A0A287FSX1 (NAD(P)-bd_dom domain-containing protein) in Hordeum vulgare

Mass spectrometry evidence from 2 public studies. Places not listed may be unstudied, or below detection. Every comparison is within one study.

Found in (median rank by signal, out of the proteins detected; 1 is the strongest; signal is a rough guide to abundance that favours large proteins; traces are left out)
• root  rank 230 of 1900 (1 study)
• root tip  rank 670 of 3900 (1 study)
• shoot  rank 860 of 1800 (1 study)

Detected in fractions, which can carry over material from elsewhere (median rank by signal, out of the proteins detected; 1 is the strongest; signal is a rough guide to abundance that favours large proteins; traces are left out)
• root tip, chromosome-depleted fraction  rank 510 of 4200 (1 study)
• root tip, chromosomes  rank 770 of 3400 (1 study)

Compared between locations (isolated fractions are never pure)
• shoot vs root, untreated [Hordeum vulgare]: 4.4-fold lower (n=3)